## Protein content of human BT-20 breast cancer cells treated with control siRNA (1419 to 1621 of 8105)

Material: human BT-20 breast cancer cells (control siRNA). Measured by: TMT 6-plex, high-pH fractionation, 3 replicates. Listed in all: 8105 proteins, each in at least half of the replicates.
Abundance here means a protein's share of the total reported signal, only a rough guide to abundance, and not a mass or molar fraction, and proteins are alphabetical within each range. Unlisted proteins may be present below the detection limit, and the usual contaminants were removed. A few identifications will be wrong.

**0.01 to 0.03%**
AAK1 (AP2-associated protein kinase 1) [Q2M2I8]; ACAA1 (3-ketoacyl-CoA thiolase, peroxisomal) [P09110]; ACACA (Acetyl-CoA carboxylase 1) [Q13085]; ACAP2 (Arf-GAP with coiled-coil, ANK repeat and PH domain-containing protein 2) [Q15057]; ACTL6A (Actin-like protein 6A) [O96019]; ADAM9 (Disintegrin and metalloproteinase domain-containing protein 9) [Q13443]; ANKHD1 (Ankyrin repeat and KH domain-containing protein 1) [Q8IWZ3]; ANXA1 (Annexin A1) [P04083]; ANXA11 (Annexin A11) [P50995]; AP1M2 (AP-1 complex subunit mu-2) [Q9Y6Q5]; AP2S1 (AP-2 complex subunit sigma) [M0QYZ2]; APP (Amyloid-beta precursor protein) [P05067]; ARHGAP1 (Rho GTPase-activating protein 1) [Q07960]; ARHGEF12 (Rho guanine nucleotide exchange factor 12) [Q9NZN5]; ARL8B (ADP-ribosylation factor-like protein 8B) [Q9NVJ2]; ASH2L (Set1/Ash2 histone methyltransferase complex subunit ASH2) [Q9UBL3]; ATP9A (Probable phospholipid-transporting ATPase IIA) [O75110]; BAZ2A (Bromodomain adjacent to zinc finger domain protein 2A) [Q9UIF9].
BCAS2 (Pre-mRNA-splicing factor SPF27) [O75934]; BDH1 (D-beta-hydroxybutyrate dehydrogenase, mitochondrial) [Q02338]; BICD2 (Protein bicaudal D homolog 2) [Q8TD16]; BLVRA (Biliverdin reductase A) [P53004]; BLVRB (Flavin reductase (NADPH)) [P30043]; BRD2 (Bromodomain-containing protein 2) [P25440]; CAB39 (Calcium-binding protein 39) [Q9Y376]; CANT1 (Soluble calcium-activated nucleotidase 1) [Q8WVQ1]; CAVIN1 (Caveolae-associated protein 1) [Q6NZI2]; CDC40 (Pre-mRNA-processing factor 17) [O60508]; CELF1 (CUG triplet repeat, RNA binding protein 1, isoform CRA_c) [G5EA30]; CHD2 (Chromodomain-helicase-DNA-binding protein 2) [O14647]; CHORDC1 (Cysteine and histidine-rich domain-containing protein 1) [Q9UHD1]; CLPTM1L (Lipid scramblase CLPTM1L) [Q96KA5]; CNN2 (Calponin) [B4DUT8]; COPS5 (COP9 signalosome complex subunit 5) [Q92905]; CORO1B (Coronin-1B) [Q9BR76]; CPSF3 (Cleavage and polyadenylation specificity factor subunit 3) [Q9UKF6].
CRABP2 (Cellular retinoic acid-binding protein 2) [P29373]; CSNK2A2 (Casein kinase II subunit alpha') [P19784]; CTCF (Transcriptional repressor CTCF) [P49711]; CYB5B (Cytochrome b5 type B) [O43169]; DAG1 (Dystroglycan 1) [Q14118]; DBI (Acyl-CoA-binding protein) [P07108]; DBNL (Drebrin-like protein) [Q9UJU6]; DBT (Lipoamide acyltransferase component of branched-chain alpha-keto acid dehydrogenase complex, mitochondrial) [P11182]; DDX10 (Probable ATP-dependent RNA helicase DDX10) [Q13206]; DDX47 (Probable ATP-dependent RNA helicase DDX47) [Q9H0S4]; DDX54 (ATP-dependent RNA helicase DDX54) [Q8TDD1]; DERA (Deoxyribose-phosphate aldolase) [Q9Y315]; DHODH (Dihydroorotate dehydrogenase (quinone), mitochondrial) [Q02127]; DHRS3 (Short-chain dehydrogenase/reductase 3) [O75911]; DIP2B (Disco-interacting protein 2 homolog B) [Q9P265]; DNAJC10 (DnaJ homolog subfamily C member 10) [Q8IXB1]; DNAJC11 (DnaJ homolog subfamily C member 11) [Q9NVH1]; DOCK6 (Dedicator of cytokinesis protein 6) [Q96HP0].
ECE1 (Endothelin-converting enzyme 1) [P42892]; ECI1 (Enoyl-CoA delta isomerase 1, mitochondrial) [P42126]; EFHD2 (EF-hand domain-containing protein D2) [Q96C19]; EHMT2 (Histone-lysine N-methyltransferase EHMT2) [A2ABF9]; EIF1AX (Eukaryotic translation initiation factor 1A, X-chromosomal) [P47813]; EIF3M (Eukaryotic translation initiation factor 3 subunit M) [Q7L2H7]; ETFDH (Electron transfer flavoprotein-ubiquinone oxidoreductase, mitochondrial) [Q16134]; ETHE1 (Persulfide dioxygenase ETHE1, mitochondrial) [O95571]; EXOC1 (Exocyst complex component 1) [Q9NV70]; FAF2 (FAS-associated factor 2) [Q96CS3]; FAM162A (Protein FAM162A) [Q96A26]; FXR2 (RNA-binding protein FXR2) [P51116]; GATD3 (Glutamine amidotransferase-like class 1 domain-containing protein 3, mitochondrial) [P0DPI2]; GGCT (Gamma-glutamylcyclotransferase) [O75223]; GIPC1 (PDZ domain-containing protein GIPC1) [O14908]; GOLIM4 (Golgi integral membrane protein 4) [O00461]; GOPC (Golgi-associated PDZ and coiled-coil motif-containing protein) [Q9HD26]; GPRC5A (Retinoic acid-induced protein 3) [Q8NFJ5].
GRHPR (Glyoxylate reductase/hydroxypyruvate reductase) [Q9UBQ7]; GRSF1 (G-rich sequence factor 1) [Q12849]; GTF3C4 (General transcription factor 3C polypeptide 4) [Q9UKN8]; GTF3C5 (General transcription factor 3C polypeptide 5) [Q9Y5Q8]; H0YHG0 (DnaJ homolog subfamily C member 14); HBS1L (HBS1-like protein) [Q9Y450]; HEATR5B (HEAT repeat-containing protein 5B) [Q9P2D3]; HIBADH (3-hydroxyisobutyrate dehydrogenase, mitochondrial) [P31937]; HMGB3 (High mobility group protein B3) [O15347]; HMGN2 (Non-histone chromosomal protein HMG-17) [P05204]; IKBIP (Inhibitor of nuclear factor kappa-B kinase-interacting protein) [Q70UQ0]; ITGB6 (Integrin beta-6) [P18564]; KIAA1671 (Uncharacterized protein KIAA1671) [Q9BY89]; KIF1C (Kinesin-like protein KIF1C) [O43896]; KNTC1 (Kinetochore-associated protein 1) [P50748]; LAMP2 (Lysosome-associated membrane glycoprotein 2) [P13473]; LARP4B (La-related protein 4B) [Q92615]; LARP7 (La-related protein 7) [Q4G0J3].
LAS1L (Ribosomal biogenesis protein LAS1L) [Q9Y4W2]; LIG3 (DNA ligase 3) [P49916]; LLGL2 (LLGL scribble cell polarity complex component 2) [Q6P1M3]; LNPK (Endoplasmic reticulum junction formation protein lunapark) [Q9C0E8]; LSS (Lanosterol synthase) [P48449]; LYAR (Cell growth-regulating nucleolar protein) [Q9NX58]; M6PR (Cation-dependent mannose-6-phosphate receptor) [P20645]; MAN1B1 (Endoplasmic reticulum mannosyl-oligosaccharide 1,2-alpha-mannosidase) [Q9UKM7]; MAP7 (Ensconsin) [Q14244]; MARK2 (Serine/threonine-protein kinase MARK2) [Q7KZI7]; MEAK7 (MTOR-associated protein MEAK7) [Q6P9B6]; MRPL1 (Large ribosomal subunit protein uL1m) [Q9BYD6]; MRPS35 (Small ribosomal subunit protein mS35) [P82673]; MRPS5 (Small ribosomal subunit protein uS5m) [P82675]; MTHFD2 (Bifunctional methylenetetrahydrofolate dehydrogenase/cyclohydrolase, mitochondrial) [P13995]; MTX1 (Metaxin-1) [Q13505]; MYO9B (Unconventional myosin-IXb) [Q13459]; NACA (Nascent polypeptide-associated complex subunit alpha, muscle-specific form) [E9PAV3].
NAE1 (NEDD8-activating enzyme E1 regulatory subunit) [Q13564]; NAP1L4 (Nucleosome assembly protein 1-like 4) [Q99733]; NAPG (Gamma-soluble NSF attachment protein) [Q99747]; NBN (Nibrin) [O60934]; NCOR1 (Nuclear receptor corepressor 1) [O75376]; NDUFAB1 (Acyl carrier protein, mitochondrial) [O14561]; NDUFV3 (NADH dehydrogenase [ubiquinone] flavoprotein 3, mitochondrial) [P56181]; NHP2L1 (NHP2-like protein 1) [B1AHD1]; NHSL3 (NHS-like protein 3) [Q9P206]; NIT2 (Omega-amidase NIT2) [Q9NQR4]; NKTR (NK-tumor recognition protein) [P30414]; NUDCD1 (NudC domain-containing protein 1) [Q96RS6]; NUDT21 (Cleavage and polyadenylation specificity factor subunit 5) [O43809]; NUFIP2 (FMR1-interacting protein NUFIP2) [Q7Z417]; NUP188 (Nucleoporin NUP188) [Q5SRE5]; NUP88 (Nuclear pore complex protein Nup88) [Q99567]; OXA1L (Mitochondrial inner membrane protein OXA1L) [J3KNA0]; PAIP1 (Polyadenylate-binding protein-interacting protein 1) [Q9H074].
PCBP1 (Poly(rC)-binding protein 1) [Q15365]; PDLIM1 (PDZ and LIM domain protein 1) [O00151]; PDLIM5 (PDZ and LIM domain protein 5) [Q96HC4]; PGAM5 (Serine/threonine-protein phosphatase PGAM5, mitochondrial) [Q96HS1]; PHIP (PH-interacting protein) [Q8WWQ0]; PHKB (Phosphorylase b kinase regulatory subunit beta) [Q93100]; PI4KA (Phosphatidylinositol 4-kinase alpha) [J3KN10]; PIGT (GPI-anchor transamidase component PIGT) [Q969N2]; PITPNA (Phosphatidylinositol transfer protein alpha isoform) [Q00169]; PKN2 (Serine/threonine-protein kinase N2) [Q16513]; PLAA (Phospholipase A-2-activating protein) [Q9Y263]; PLRG1 (Pleiotropic regulator 1) [O43660]; PMPCB (Mitochondrial-processing peptidase subunit beta) [O75439]; PPP2R5D (Serine/threonine-protein phosphatase 2A 56 kDa regulatory subunit delta isoform) [Q14738]; PSMB3 (Proteasome subunit beta type-3) [P49720]; PSPH (Phosphoserine phosphatase) [P78330]; PTGES2 (Prostaglandin E synthase 2) [Q9H7Z7]; PTGES3 (Prostaglandin E synthase 3) [Q15185].
PTK2 (Focal adhesion kinase 1) [E7ESA6]; PTPA (Serine/threonine-protein phosphatase 2A activator) [Q15257]; PYCR1 (Pyrroline-5-carboxylate reductase 1, mitochondrial) [P32322]; PYCR2 (Pyrroline-5-carboxylate reductase 2) [Q96C36]; RAB11FIP1 (Rab11 family-interacting protein 1) [Q6WKZ4]; RBM12 (RNA-binding protein 12) [Q9NTZ6]; RBM17 (Splicing factor 45) [Q96I25]; RBM22 (Pre-mRNA-splicing factor RBM22) [Q9NW64]; RBM27 (RNA-binding protein 27) [Q9P2N5]; RDH10 (Retinol dehydrogenase 10) [Q8IZV5]; RHEB (GTP-binding protein Rheb) [Q15382]; RHOG (Rho-related GTP-binding protein RhoG) [P84095]; RO60 (RNA-binding protein RO60) [P10155]; RP2 (Protein XRP2) [O75695]; RPL22 (Large ribosomal subunit protein eL22) [P35268]; RPL28 (Large ribosomal subunit protein eL28) [P46779]; RPLP1 (Large ribosomal subunit protein P1) [P05386]; RPRD1B (Regulation of nuclear pre-mRNA domain-containing protein 1B) [Q9NQG5].
RSBN1 (Lysine-specific demethylase 9) [Q5VWQ0]; RUFY1 (RUN and FYVE domain-containing protein 1) [Q96T51]; SF3B6 (Splicing factor 3B subunit 6) [Q9Y3B4]; SHTN1 (Shootin-1) [A0MZ66]; SMARCE1 (SWI/SNF-related matrix-associated actin-dependent regulator of chromatin subfamily E member 1) [Q969G3]; SNRPA (U1 small nuclear ribonucleoprotein A) [P09012]; SNX2 (Sorting nexin-2) [O60749]; SOD2 (Superoxide dismutase [Mn], mitochondrial) [P04179]; SQSTM1 (Sequestosome-1) [Q13501]; SRGAP2 (SLIT-ROBO Rho GTPase-activating protein 2) [O75044]; SRRM1 (Serine/arginine repetitive matrix protein 1) [A9Z1X7]; SRSF3 (Serine/arginine-rich splicing factor 3) [P84103]; SRSF7 (Serine/arginine-rich splicing factor 7) [Q16629]; SSR1 (Translocon-associated protein subunit alpha) [P43307]; STT3B (Dolichyl-diphosphooligosaccharide--protein glycosyltransferase subunit STT3B) [Q8TCJ2]; SUCLG1 (Succinate--CoA ligase [ADP/GDP-forming] subunit alpha, mitochondrial) [P53597]; SUMF2 (Sulfatase-modifying factor 2) [J3KQJ1]; SURF6 (Surfeit locus protein 6) [O75683].
TACSTD2 (Tumor-associated calcium signal transducer 2) [P09758]; TARDBP (TAR DNA-binding protein 43) [Q13148]; TBC1D9B (TBC1 domain family member 9B) [Q66K14]; TCEA1 (Transcription elongation factor A protein 1) [P23193]; TDRD12 (Putative ATP-dependent RNA helicase TDRD12) [Q587J7]; TES (Testin) [Q9UGI8]; TGOLN2 (Trans-Golgi network integral membrane protein 2) [O43493]; THOC5 (THO complex subunit 5) [Q13769]; TTLL12 (Tubulin--tyrosine ligase-like protein 12) [Q14166]; UBE4A (Ubiquitin conjugation factor E4 A) [Q14139]; UBXN4 (UBX domain-containing protein 4) [Q92575]; UNC13D (Protein unc-13 homolog D) [Q70J99]; UPF3B (Regulator of nonsense transcripts 3B) [Q9BZI7]; UQCRFS1 (Cytochrome b-c1 complex subunit Rieske, mitochondrial) [P47985]; VPS45 (Vacuolar protein sorting-associated protein 45) [Q9NRW7]; VPS4A (Vacuolar protein sorting-associated protein 4A) [Q9UN37]; VRK1 (Serine/threonine-protein kinase VRK1) [Q99986]; VWA8 (von Willebrand factor A domain-containing protein 8) [A3KMH1].
WDHD1 (WD repeat and HMG-box DNA-binding protein 1) [O75717]; WDR43 (WD repeat-containing protein 43) [Q15061]; WDR75 (WD repeat-containing protein 75) [Q8IWA0]; ZNF326 (DBIRD complex subunit ZNF326) [Q5BKZ1]; ZZEF1 (Zinc finger ZZ-type and EF-hand domain-containing protein 1) [O43149].